CEP41 Centrosomal protein of 41 kDa, Homo sapiens [Q9BYV8] (entries 1 to 174 of 349)

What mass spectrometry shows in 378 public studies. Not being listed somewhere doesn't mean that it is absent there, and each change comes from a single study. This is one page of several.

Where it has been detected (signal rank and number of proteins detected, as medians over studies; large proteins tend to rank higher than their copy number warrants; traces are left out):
* DKFZ-BT40 cells: rank 1200 of 5600 (1 study)
* high-grade glioma: rank 1300 of 4600 (1 study)
* DKFZ-BT66 cells: rank 1500 of 5700 (1 study)
* 1321N1 cells: rank 2200 of 11000 (1 study)
* Merkel cell carcinoma xenograft tumor (Homo sapiens with Mus musculus): rank 2300 of 11000 (1 study)
* HFFF-TERT fibroblasts (Homo sapiens with Human betaherpesvirus 5): rank 2000 of 7800 (1 study)
* iPSC-derived neural cells: rank 2200 of 8300 (1 study)
* iPSC-derived dopaminergic neurons: rank 2300 of 8800 (1 study)
* UM-UC-3 cells: rank 1800 of 5200 (1 study)
* naive B cells: rank 1100 of 1800 (1 study)
* OCI-Ly1 cells: rank 2300 of 7900 (1 study)
* TT cells: rank 2400 of 8100 (1 study)
* RC-K8 cells: rank 2300 of 7800 (1 study)
* neural stem cells: rank 2500 of 8400 (2 studies, 2100 to 2900)
* CA1 region of hippocampus: rank 2000 of 5300 (1 study)
* Hs 578T cells: rank 2000 of 5500 (1 study)
* hippocampal graft (Homo sapiens with Mus musculus): rank 2400 of 7600 (1 study)
* MD55A3 cells: rank 2500 of 7700 (1 study)
* pluripotent stem cell-derived neurons: rank 1800 of 4100 (1 study)
* testis: rank 2200 of 5700 (1 study)
* telencephalic organoids: rank 2200 of 5900 (1 study)
* medulloblastoma tumor: rank 2600 of 8300 (1 study)
* brainstem organoids: rank 1600 of 3000 (1 study)
* brain organoids (Homo sapiens with Oropouche virus): rank 2100 of 5200 (1 study)
* U-87 MG cells: rank 2600 of 7900 (2 studies, 2200 to 3000)
* induced neurons: rank 2600 of 7600 (3 studies, 2500 to 3800)
* hippocampus: rank 2100 of 4800 (3 studies, 2000 to 2100)
* GAMG cells: rank 2500 of 7000 (2 studies, 2500 to 2600)
* bronchial epithelial cells: rank 1900 of 3700 (1 study)
* COR-L24 cells: rank 2800 of 8500 (1 study)
* SK-N-BE(2)-C cells: rank 2100 of 4700 (1 study)
* Ramos cells: rank 2600 of 6700 (2 studies, 1900 to 3300)
* OCI-AML3 cells: rank 2100 of 4300 (1 study)
* mammary epithelial and breast cancer cell lines: rank 2100 of 4300 (1 study)
* honeycomb cyst airway: rank 1900 of 3500 (1 study)
* Flp-In 293 cells: rank 2800 of 7700 (1 study)
* T-ALL cells: rank 2800 of 7500 (1 study)
* A375R cells: rank 2400 of 5600 (1 study)
* small airway: rank 1700 of 2600 (1 study)
* medulloblastoma: rank 2800 of 7700 (2 studies, 2600 to 3100)
* entorhinal cortex: rank 2200 of 4800 (1 study)
* BE(2)-C cells: rank 2800 of 7400 (1 study)
* iPSC-derived cortical neurons: rank 2500 of 5500 (2 studies, 2000 to 3000)
* iPSC-derived midbrain dopaminergic neurons: rank 2700 of 6800 (2 studies, 2000 to 3500)
* motor cortex: rank 1900 of 3000 (1 study)
* MDA-MB-468 cells: rank 3500 of 11000 (1 study)
* HL-60 cells: rank 2600 of 5900 (1 study)
* head and neck squamous cell carcinoma tumor: rank 3300 of 9200 (1 study)
* neural progenitor cells: rank 2900 of 7300 (3 studies, 2400 to 4600)
* QH cells: rank 2100 of 3500 (1 study)
* NLF cells: rank 2100 of 3600 (1 study)
* SH-SY5Y cells: rank 3000 of 7500 (12 studies, middle half 2600 to 3700)
* mobilized peripheral blood CD34+ cells: rank 3200 of 8300 (1 study)
* HCCLM3 cells: rank 2700 of 5800 (1 study)
* SK-MEL-28 cells: rank 3600 of 11000 (1 study)
* nasal epithelium ALI culture: rank 2300 of 4300 (1 study)
* perirhinal cortex: rank 2500 of 4900 (1 study)
* nasal epithelium ALI culture (Homo sapiens with Severe acute respiratory syndrome coronavirus 2): rank 2300 of 4300 (1 study)
* BT-549 cells: rank 2800 of 6100 (2 studies, 2100 to 3600)
* H1299 cells: rank 3100 of 7300 (3 studies, 2200 to 4100)
* neurons: rank 2800 of 5800 (1 study)
* K562 cells: rank 3300 of 8100 (3 studies, 3000 to 5600)
* Jurkat cells: rank 3200 of 7500 (9 studies, middle half 2700 to 5000)
* T cells: rank 2100 of 3200 (2 studies, 1300 to 2900)
* MOLT-4 cells: rank 2800 of 5600 (2 studies, 2000 to 3500)
* blood platelets: rank 2300 of 3700 (2 studies, 2000 to 2500)
* cultured breast cell line: rank 3100 of 6900 (1 study)
* iPSC-derived neurons: rank 3100 of 6900 (5 studies, 1800 to 5000)
* VCaP cells: rank 3200 of 7100 (1 study)
* DAOY cells: rank 3100 of 7000 (1 study)
* brain: rank 2700 of 4900 (4 studies, 1300 to 3900)
* cerebral organoids: rank 3200 of 7200 (4 studies, 1800 to 3900)
* iPSC-derived neuronal cells: rank 3400 of 7600 (1 study)
* midbrain organoids: rank 2500 of 4400 (2 studies, 1600 to 3500)
* A375 cells: rank 3100 of 6500 (8 studies, middle half 2500 to 3700)
* double-positive cells: rank 2900 of 5800 (1 study)
* EA.hy926 cells: rank 3400 of 7900 (2 studies, 3300 to 3500)
* GSC456 glioblastoma stem cells: rank 3200 of 7000 (1 study)
* U251 cells: rank 3200 of 6600 (2 studies, 2800 to 3600)
* WM239A cells: rank 3300 of 7200 (1 study)
* cerebral cortex: rank 3000 of 5600 (3 studies, 2100 to 3500)
* frontal cortex: rank 2900 of 5500 (2 studies, 2900 to 3000)
* B cells: rank 2600 of 4400 (2 studies, 1200 to 4100)
* prefrontal cortex: rank 3700 of 8500 (1 study)
* KMS-34 cells: rank 2800 of 4700 (1 study)
* EBC-1 cells: rank 3400 of 7100 (1 study)
* glioma stem cells: rank 3700 of 8500 (2 studies, 3500 to 3900)
* PC-3 cells: rank 3300 of 6900 (7 studies, 2600 to 4600)
* NCI-H660 cells: rank 3900 of 9500 (1 study)
* pericytes (Homo sapiens with Severe acute respiratory syndrome coronavirus 2): rank 3300 of 6500 (1 study)
* SNU-423 cells: rank 3300 of 6600 (1 study)
* peripheral blood mononuclear cells: rank 3300 of 6500 (2 studies, 2900 to 3700)
* prostate cancer organoids: rank 3400 of 7100 (1 study)
* fibroblasts (Homo sapiens with Murine respirovirus): rank 3500 of 7300 (1 study)
* fibroblasts: rank 3500 of 7300 (1 study)
* pericytes (Homo sapiens with Human immunodeficiency virus 1 with Severe acute respiratory syndrome coronavirus 2): rank 3300 of 6500 (1 study)
* SCC13 cells: rank 2700 of 4400 (1 study)
* MIA PaCa-2 cells: rank 3300 of 6500 (4 studies, 190 to 4700)
* mesangial cells: rank 3400 of 6800 (1 study)
* premotor cortex: rank 2500 of 3700 (1 study)
* dentate gyrus: rank 2900 of 4900 (1 study)
* LM2 cells: rank 3600 of 7400 (1 study)
* PNT1A cells: rank 3000 of 5300 (1 study)
* Flp-In T-REx 293 cells: rank 3800 of 8300 (1 study)
* foreskin fibroblasts: rank 3600 of 7200 (1 study)
* CD34+ hematopoietic stem/progenitor cells: rank 3500 of 7000 (1 study)
* HaCaT cells: rank 3900 of 8400 (3 studies, 3600 to 6100)
* RCC4 cells: rank 3400 of 6300 (1 study)
* OECM-1 cells: rank 3500 of 6700 (1 study)
* HaCaT cells (Homo sapiens with Human alphaherpesvirus 1): rank 3500 of 6600 (1 study)
* LS180 cells: rank 4500 of 11000 (1 study)
* HAP1 cells: rank 3600 of 7200 (8 studies, middle half 3300 to 3900)
* NCI-H929 cells: rank 4000 of 8500 (1 study)
* HEK293 Flp-In cells: rank 4000 of 8400 (1 study)
* LX-2 cells: rank 3700 of 7300 (2 studies, 2600 to 4900)
* MDA-MB-231 cells: rank 3500 of 6400 (15 studies, middle half 2600 to 3700)
* U937 cells: rank 3600 of 6800 (2 studies, 3500 to 3700)
* SK-MEL-2 cells: rank 3500 of 6600 (1 study)
* leukemic stem/progenitor cells: rank 3900 of 7800 (1 study)
* U1 cells (Homo sapiens with Human immunodeficiency virus 1): rank 3500 of 6400 (1 study)
* embryoid bodies: rank 3700 of 7200 (1 study)
* Huh7 cells: rank 4200 of 9000 (4 studies, 3900 to 5200)
* cortical organoids: rank 3100 of 4900 (3 studies, 2700 to 3500)
* HEK293 cells: rank 3700 of 7100 (18 studies, middle half 3300 to 4300)
* KBM-7 cells: rank 3800 of 7500 (1 study)
* MAST109 cells: rank 4100 of 8700 (1 study)
* bronchoalveolar lavage fluid: rank 3000 of 4600 (1 study)
* HMy2.C1R cells: rank 3900 of 7700 (1 study)
* fibroblasts (Homo sapiens with human cytomegalovirus): rank 3600 of 6600 (1 study)
* retinal pigment epithelium: rank 3800 of 7100 (1 study)
* embryonic stem cells: rank 4300 of 9000 (3 studies, 3300 to 4300)
* SNU-387 cells: rank 3600 of 6300 (2 studies, 3400 to 3800)
* pericytes: rank 3600 of 6500 (1 study)
* HEK293T cells: rank 3800 of 7000 (20 studies, middle half 3300 to 4400)
* melanoma: rank 3900 of 7400 (2 studies, 3100 to 4700)
* mesenchymal stem cells: rank 3800 of 6900 (2 studies, 3300 to 4300)
* T-REx-293 cells: rank 3800 of 7100 (2 studies, 3100 to 4600)
* renal proximal tubular epithelial cells: rank 4000 of 7500 (1 study)
* LNCaP AI cells: rank 3700 of 6700 (1 study)
* KCNR cells: rank 4300 of 8700 (1 study)
* renal proximal tubular epithelial cells (Homo sapiens with BK polyomavirus): rank 4000 of 7500 (1 study)
* cancer cell lines: rank 3900 of 7300 (1 study)
* OVCAR-8 cells: rank 3700 of 6300 (2 studies, 3200 to 4100)
* QBI-293 cells: rank 3800 of 7000 (1 study)
* Calu-3 cells (Homo sapiens with Severe acute respiratory syndrome coronavirus 2): rank 4000 of 7500 (2 studies, 3600 to 4400)
* RKO cells: rank 3900 of 7100 (4 studies, 3600 to 5000)
* A549 cells: rank 4100 of 7700 (12 studies, middle half 4000 to 4500)
* AML cells: rank 3700 of 6300 (2 studies, 3100 to 4300)
* lung tumor: rank 3800 of 6800 (2 studies, 3500 to 4100)
* bone marrow mesenchymal stromal cells: rank 3500 of 5800 (1 study)
* NB4 cells: rank 3600 of 6000 (1 study)
* MRC-5 cells: rank 3600 of 5900 (1 study)
* iPSC-derived astrocytes (Homo sapiens with JC polyomavirus): rank 4100 of 7600 (1 study)
* RS4;11 cells: rank 3600 of 5800 (1 study)
* SW1990 cells: rank 3900 of 7000 (1 study)
* SaOS-2 cells: rank 4000 of 7000 (1 study)
* dermal lymphatic endothelial cells: rank 3200 of 4600 (1 study)
* SW480 cells: rank 4300 of 7900 (5 studies, 2700 to 6100)
* K029A cells: rank 3900 of 6600 (1 study)
* kidney tubular epithelial cells: rank 4600 of 9200 (1 study)
* SK-N-BE(2) cells: rank 3900 of 6600 (2 studies, 3700 to 4100)
* A549-ACE2 cells (Homo sapiens with Severe acute respiratory syndrome-related coronavirus): rank 3600 of 5700 (1 study)
* iPSC-derived cardiomyocytes: rank 5100 of 11000 (1 study)
* urothelial cells (Homo sapiens with BK polyomavirus): rank 4200 of 7500 (1 study)
* MRC-5 cells (Homo sapiens with Simian adenovirus Y25 with Severe acute respiratory syndrome coronavirus 2): rank 3700 of 5900 (1 study)
* HEK293T cells (Homo sapiens with Severe acute respiratory syndrome coronavirus 2): rank 3500 of 5200 (1 study)
* temporal cortex: rank 3600 of 5300 (1 study)
* MCF7 cells: rank 4300 of 7600 (8 studies, middle half 4000 to 4300)
* glioblastoma cells: rank 4200 of 7200 (3 studies, 3900 to 5800)
* Mast97 cells: rank 4600 of 8700 (1 study)
* urothelial cells: rank 4300 of 7500 (1 study)
* white matter: rank 4100 of 6900 (1 study)
* Hep3B2.1-7 cells: rank 4000 of 6600 (1 study)
* HFFF-TERT fibroblasts (Homo sapiens with human cytomegalovirus): rank 4200 of 7300 (1 study)